# NPC2 – NPC intracellular cholesterol transporter 2 in Sus scrofa [O97763]

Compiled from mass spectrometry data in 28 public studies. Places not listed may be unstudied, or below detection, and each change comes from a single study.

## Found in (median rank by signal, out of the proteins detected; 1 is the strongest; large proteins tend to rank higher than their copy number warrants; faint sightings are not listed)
- peripheral blood mononuclear cells | #140 of 2800 (1 study)
- monocyte-derived macrophages | #35 of 170 (1 study)
- cerebrospinal fluid | #81 of 740 (1 study)
- monocyte-derived macrophages (Sus scrofa with Suid alphaherpesvirus 1) | #47 of 200 (1 study)
- monocyte-derived macrophages (Sus scrofa with African swine fever virus) | #67 of 270 (1 study)
- lung | #350 of 4200 (2 studies, 250 to 450)
- lung | #430 of 4600 (1 study)
- lung lower lobe | #400 of 3200 (1 study)
- glomerulus | #260 of 1400 (1 study)
- lung upper lobe | #500 of 2900 (1 study)
- muscle satellite cells | #720 of 2700 (1 study)
- pancreatic ductal organoids | #1300 of 8300 (1 study)
- sperm | #780 of 1800 (1 study)
- sperm | #770 of 1700 (1 study)
- airway leukocytes | #950 of 2400 (1 study)
- granulosa cells | #1300 of 4300 (1 study)
- WSL cells | #1400 of 3600 (1 study)
- kidney | #1500 of 3300 (1 study)
- IPEC-J2 cells (Sus scrofa with Salmonella enterica) | #1200 of 2100 (1 study)
- pancreas | #2200 of 6900 (1 study)
- adenohypophysis | #1400 of 2600 (1 study)
- IPEC-J2 cells | #1300 of 2000 (1 study)
- fermented sausage (Sus scrofa with Lactococcus lactis) | #1300 of 1900 (1 study)
- liver | #2400 of 5600 (1 study)
- cerebral cortex | #2400 of 4600 (1 study)
- anterior pituitary cells | #3500 of 6400 (1 study)
- caudate nucleus | #3200 of 5100 (1 study)
- right atrium | #3500 of 5200 (1 study)

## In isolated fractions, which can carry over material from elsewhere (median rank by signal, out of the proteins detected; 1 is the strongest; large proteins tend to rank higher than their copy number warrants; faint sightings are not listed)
- seminal plasma, extracellular vesicles | #130 of 1500 (4 studies, 98 to 150)
- kidney, cytosol | #380 of 1600 (1 study)

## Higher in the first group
- DMD exon 52 deletion vs wild type, younger than 1 week — skeletal muscle of domestic pigs — quantified only in DMD <1 week (n=4)